Serum metabolites in adults with active tuberculosis compared with healthy controls, negative-mode LC-MS

Serum was taken from adults with active tuberculosis, a disease caused by Mycobacterium tuberculosis, and from healthy adults who tested negative on an interferon-gamma release assay, at pneumology diagnostic centres in Portugal. Methanol extracts were analysed by reversed-phase liquid chromatography with negative-mode electrospray on an Orbitrap mass spectrometer.

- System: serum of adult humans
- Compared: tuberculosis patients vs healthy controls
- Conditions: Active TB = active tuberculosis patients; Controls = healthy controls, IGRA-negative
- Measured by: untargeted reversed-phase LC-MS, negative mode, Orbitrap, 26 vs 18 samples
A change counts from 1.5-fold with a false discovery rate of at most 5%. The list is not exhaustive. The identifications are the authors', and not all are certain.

Of 32 compounds compared, 4 were higher and 2 lower in “Active TB” than in “Controls”.

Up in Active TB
name	fold	replicates_agreeing
Hexanoylglycine	4.3×	26/26
Capryloylglycine	2.8×	26/26
Glycodeoxycholic acid	2.7×	22/26
4-Guanidinobutyric acid	2.7×	24/26

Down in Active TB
metabolite	fold	replicates_agreeing
Histidine	1.6×	24/26
Tryptophan	1.6×	25/26

Lower tryptophan fits its increased breakdown along the kynurenine pathway, which interferon-gamma driven inflammation induces. The raised hexanoylglycine and capryloylglycine are glycine conjugates of medium-chain fatty acids, made when acyl-CoAs accumulate. Whether the patients were already on anti-tuberculosis drugs is not stated, so treatment and diet may contribute to the differences.